Sus scrofa NSF Vesicle-fusing ATPase [A0A5G2R0I8]

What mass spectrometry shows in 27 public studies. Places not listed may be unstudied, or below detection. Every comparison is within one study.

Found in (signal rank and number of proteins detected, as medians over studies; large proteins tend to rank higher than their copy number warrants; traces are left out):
- caudate nucleus; rank 31 of 5100 (1 study)
- cerebral cortex; rank 50 of 4600 (1 study)
- pituitary gland; rank 120 of 6400 (1 study)
- oocytes; rank 230 of 1700 (1 study)
- endometrium; rank 520 of 5100 (1 study)
- cecum; rank 500 of 3500 (1 study)
- anterior pituitary cells; rank 760 of 6400 (1 study)
- duodenum; rank 570 of 3500 (1 study)
- proximal colon; rank 620 of 3500 (1 study)
- stomach pylorus; rank 600 of 3000 (1 study)
- lung; rank 820 of 4600 (1 study)
- granulosa cells; rank 740 of 3700 (2 studies, 570 to 910)
- right ventricle; rank 860 of 5000 (1 study)
- jejunum; rank 740 of 3500 (1 study)
- sperm; rank 450 of 1300 (1 study)
- ileum; rank 730 of 3300 (1 study)
- left atrium; rank 920 of 5200 (1 study)
- right atrium; rank 920 of 5200 (1 study)
- left ventricle; rank 930 of 5000 (1 study)
- pancreas; rank 1100 of 6500 (2 studies, 720 to 1500)
- distal colon; rank 810 of 3200 (1 study)
- pancreatic ductal organoids; rank 1500 of 8300 (1 study)
- kidney; rank 960 of 3300 (1 study)
- peripheral blood mononuclear cells; rank 930 of 2800 (1 study)
- lung lower lobe; rank 1000 of 3200 (1 study)
- lung upper lobe; rank 1000 of 2900 (1 study)
- liver; rank 1500 of 5600 (1 study)
- stomach fundus; rank 1000 of 2400 (1 study)
- airway leukocytes; rank 1100 of 2400 (1 study)
- lung; rank 1500 of 4200 (2 studies, 1400 to 1500)
- artery; rank 1100 of 2100 (1 study)
- heart; rank 1200 of 2400 (1 study)
- heart left ventricle; rank 1600 of 3500 (1 study)
- sperm; rank 1200 of 1700 (1 study)
- longissimus dorsi muscle; rank 2200 of 5100 (1 study)
- skeletal muscle; rank 1900 of 3000 (1 study)

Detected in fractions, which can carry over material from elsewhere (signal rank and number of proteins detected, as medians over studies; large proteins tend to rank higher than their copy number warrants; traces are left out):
- gastric parietal cells, tubulovesicles; rank 360 of 2400 (1 study)
- gastric parietal cells, stimulation-associated vesicles; rank 400 of 2400 (1 study)